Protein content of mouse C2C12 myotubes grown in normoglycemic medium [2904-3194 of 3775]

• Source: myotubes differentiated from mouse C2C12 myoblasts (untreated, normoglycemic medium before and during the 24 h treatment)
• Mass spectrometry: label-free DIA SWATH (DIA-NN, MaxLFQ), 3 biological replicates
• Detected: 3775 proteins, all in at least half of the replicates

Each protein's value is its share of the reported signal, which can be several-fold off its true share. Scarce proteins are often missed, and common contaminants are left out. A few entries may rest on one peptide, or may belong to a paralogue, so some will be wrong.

rank	gene_name	abundance (ppm)	seen_in
2904	Luzp1	48	3/3
2905	Prkag3	48	3/3
2906	Mrps23	48	3/3
2907	Kdsr	47	3/3
2908	Bysl	47	3/3
2909	Slc39a7	47	3/3
2910	Gpx3	47	3/3
2911	Lrrc57	47	3/3
2912	Bcl2l1	47	3/3
2913	Ric8a	47	3/3
2914	Aamdc	47	3/3
2915	Elmod2	47	3/3
2916	Ipo11	47	3/3
2917	Ndufa3	47	3/3
2918	Wbp11	47	3/3
2919	Relch	47	3/3
2920	Pum3	47	3/3
2921	Gnaq	47	3/3
2922	Thumpd1	47	3/3
2923	Mbd3	47	3/3
2924	Cd82	47	3/3
2925	Sympk	47	3/3
2926	Ptcd3	47	3/3
2927	Ogfr	47	3/3
2928	Atg7	47	3/3
2929	Ythdf3	47	3/3
2930	L3hypdh	47	3/3
2931	Prkcd	46	3/3
2932	Irf3	46	3/3
2933	Rwdd1	46	3/3
2934	Riok3	46	3/3
2935	Pdcd4	46	3/3
2936	Mid1	46	3/3
2937	Lnpk	46	3/3
2938	Akt1s1	46	3/3
2939	Ccdc47	46	3/3
2940	Mgat1	46	3/3
2941	Ppm1f	46	3/3
2942	Rheb	46	3/3
2943	Kct2	46	3/3
2944	Fam136a	46	3/3
2945	G6pc3	46	3/3
2946	Usp19	46	3/3
2947	Nelfb	46	3/3
2948	Tpd52	46	3/3
2949	Rbbp7	46	3/3
2950	Zbtb8os	46	3/3
2951	Serpinf1	46	3/3
2952	Cherp	46	3/3
2953	Sorcs2	46	3/3
2954	Kifap3	46	3/3
2955	Ivns1abp	46	3/3
2956	Prepl	46	3/3
2957	Bpnt2	46	3/3
2958	Babam2	46	3/3
2959	Polr2e	45	3/3
2960	Aspscr1	45	3/3
2961	Mrps27	45	3/3
2962	Itgb5	45	3/3
2963	Twsg1	45	3/3
2964	Unc45a	45	3/3
2965	Nudt16	45	3/3
2966	Srpk2	45	3/3
2967	Exosc1	45	3/3
2968	Exosc8	45	3/3
2969	Otud6b	45	3/3
2970	Ndufab1	45	3/3
2971	Itpr3	45	3/3
2972	Atp6ap1	45	3/3
2973	Ciao1	45	3/3
2974	Rae1	45	3/3
2975	Dhrs7b	45	3/3
2976	Znf326	45	3/3
2977	Nhlrc2	45	3/3
2978	Fam120c	45	3/3
2979	Saal1	45	3/3
2980	Stk17b	44	3/3
2981	Pym1	44	3/3
2982	Dnajc2	44	3/3
2983	Fut11	44	3/3
2984	Larp7	44	3/3
2985	Rprd1b	44	3/3
2986	Cog6	44	3/3
2987	Alg2	44	3/3
2988	Arhgef40	44	3/3
2989	Zcchc24	44	3/3
2990	Smndc1	44	3/3
2991	Vps28	44	3/3
2992	Shmt1	44	3/3
2993	Far1	44	3/3
2994	Ppp5c	44	3/3
2995	Lrch2	44	3/3
2996	Mex3d	44	3/3
2997	Mcat	44	3/3
2998	Scyl1	44	3/3
2999	Stambpl1	44	3/3
3000	L2hgdh	44	3/3
3001	Ncapd2	44	3/3
3002	Ddx47	44	3/3
3003	Slc16a3	44	3/3
3004	Plrg1	44	3/3
3005	Micu1	44	3/3
3006	Cnot2	44	3/3
3007	Fcho2	44	3/3
3008	Dpp7	44	3/3
3009	Nck1	44	3/3
3010	Nab2	44	3/3
3011	Cog3	44	3/3
3012	Marchf5	44	3/3
3013	Rnf114	44	3/3
3014	Ints5	44	3/3
3015	Cul7	44	3/3
3016	Rabgap1	44	3/3
3017	Mrpl50	44	3/3
3018	Atl2	44	3/3
3019	Grk2	43	3/3
3020	Gnl3	43	3/3
3021	Smpdl3b	43	3/3
3022	Them6	43	3/3
3023	Ppp4r1	43	3/3
3024	Vac14	43	3/3
3025	Rbbp5	43	3/3
3026	Mrps21	43	3/3
3027	Ndufaf2	43	3/3
3028	Rab32	43	3/3
3029	Dhrs4	43	3/3
3030	Pdcd11	43	3/3
3031	Pi4k2a	43	3/3
3032	Abhd12	43	3/3
3033	Vti1b	43	3/3
3034	Sms	43	3/3
3035	Eif2b5	43	3/3
3036	Coro6	43	3/3
3037	Dennd2b	43	3/3
3038	Diablo	43	3/3
3039	Dapk3	43	3/3
3040	Pik3ap1	42	3/3
3041	Larp4	42	3/3
3042	Brix1	42	3/3
3043	Ryr1	42	3/3
3044	Lrig2	42	3/3
3045	Bcat1	42	3/3
3046	Ca9	42	3/3
3047	Ilvbl	42	3/3
3048	Smug1	42	3/3
3049	Cfap36	42	3/3
3050	Eps15	42	3/3
3051	Gtf2b	42	3/3
3052	Grsf1	42	3/3
3053	Tapt1	42	3/3
3054	Aaas	42	3/3
3055	Pigt	42	3/3
3056	Rps6ka4	42	3/3
3057	Micall2	42	3/3
3058	Zc3h11a	42	3/3
3059	Tmem38a	42	3/3
3060	Mtor	42	3/3
3061	Trip4	42	3/3
3062	Tor1a	42	3/3
3063	Tmem87a	42	3/3
3064	Pofut1	42	3/3
3065	D2hgdh	42	3/3
3066	Pdzrn3	42	3/3
3067	Smc4	42	3/3
3068	Cd44	42	3/3
3069	Msra	42	3/3
3070	Slain2	42	3/3
3071	Htatsf1	42	3/3
3072	Rwdd4	42	3/3
3073	Fblim1	41	3/3
3074	Abcg2	41	3/3
3075	Sin3a	41	3/3
3076	Tbl3	41	3/3
3077	Clptm1l	41	3/3
3078	Ythdf1	41	3/3
3079	Wdr45b	41	3/3
3080	Mrps34	41	3/3
3081	Cog8	41	3/3
3082	Lmcd1	41	3/3
3083	Dbt	41	3/3
3084	Pin1	41	3/3
3085	Mrpl58	41	3/3
3086	Mcfd2	41	3/3
3087	Mien1	41	3/3
3088	Mrpl37	41	3/3
3089	Slc38a10	41	3/3
3090	Stx5	41	3/3
3091	Cnot9	41	3/3
3092	Ift22	41	3/3
3093	Ndrg2	41	3/3
3094	Usp10	41	3/3
3095	Phactr4	41	3/3
3096	Poglut3	41	3/3
3097	Rad50	41	3/3
3098	Cpsf1	41	3/3
3099	Pltp	41	3/3
3100	Aebp1	41	3/3
3101	Plcg1	41	3/3
3102	Hccs	41	3/3
3103	Armc6	41	3/3
3104	Rtf1	41	3/3
3105	Ube2g1	40	3/3
3106	Mrpl18	40	3/3
3107	Stk3	40	3/3
3108	Ovca2	40	3/3
3109	Cox15	40	3/3
3110	Prrc2a	40	3/3
3111	Rab13	40	3/3
3112	Rasa3	40	3/3
3113	Dap3	40	3/3
3114	Obscn	40	3/3
3115	Igf2bp3	40	3/3
3116	Mccc2	40	3/3
3117	Oga	40	3/3
3118	Mrpl17	40	3/3
3119	Pex5	40	3/3
3120	Mre11	40	3/3
3121	Ube4a	40	3/3
3122	Yipf5	40	3/3
3123	Wdfy1	40	3/3
3124	Os9	40	3/3
3125	Smpd2	40	3/3
3126	Ube2f	40	3/3
3127	Gne	40	3/3
3128	Mylk	40	2/3
3129	Map2k6	40	3/3
3130	Mettl26	40	3/3
3131	Minpp1	40	3/3
3132	Fth1	40	3/3
3133	Abcd4	40	3/3
3134	Mecp2	40	3/3
3135	Anapc4	40	3/3
3136	Src	40	3/3
3137	Prkab2	39	3/3
3138	B4galt1	39	3/3
3139	Mrps30	39	3/3
3140	Kdm3b	39	3/3
3141	Nup107	39	3/3
3142	Ubl7	39	3/3
3143	Ndufaf5	39	3/3
3144	Nfyb	39	3/3
3145	Eefsec	39	3/3
3146	Vps45	39	3/3
3147	Poldip3	39	3/3
3148	Zfr	39	3/3
3149	Polr2i	39	3/3
3150	Fam20b	39	3/3
3151	Naalad2	39	3/3
3152	Opa3	39	3/3
3153	Tram1	39	3/3
3154	Ermp1	39	3/3
3155	Gphn	39	3/3
3156	Lmf1	39	3/3
3157	Ripk2	39	3/3
3158	Nudt16l1	39	3/3
3159	Gak	39	3/3
3160	Thoc2	39	3/3
3161	Washc2	39	3/3
3162	Map2k2	39	3/3
3163	Khdc4	39	3/3
3164	Bloc1s2	39	3/3
3165	Mrpl19	39	3/3
3166	Slc12a7	39	3/3
3167	Stx17	39	3/3
3168	Ciao2b	39	3/3
3169	Plekhg5	39	3/3
3170	Hectd3	39	3/3
3171	Xpot	39	3/3
3172	Kcmf1	39	3/3
3173	Ppp4r3a	38	3/3
3174	Cpsf2	38	3/3
3175	Glmp	38	3/3
3176	Nr3c1	38	3/3
3177	Pir	38	3/3
3178	Ankle2	38	3/3
3179	Edc3	38	3/3
3180	Ppp6r2	38	3/3
3181	Tmod1	38	3/3
3182	Ngly1	38	3/3
3183	Nmt2	38	3/3
3184	Aifm2	38	3/3
3185	Scaf8	38	3/3
3186	Nectin2	38	3/3
3187	Eipr1	38	3/3
3188	Mrpl44	38	3/3
3189	Erc1	38	3/3
3190	Zfpl1	38	3/3
3191	Peak1	38	3/3
3192	Gstm3	38	3/3
3193	Mrps22	38	3/3
3194	Gopc	38	3/3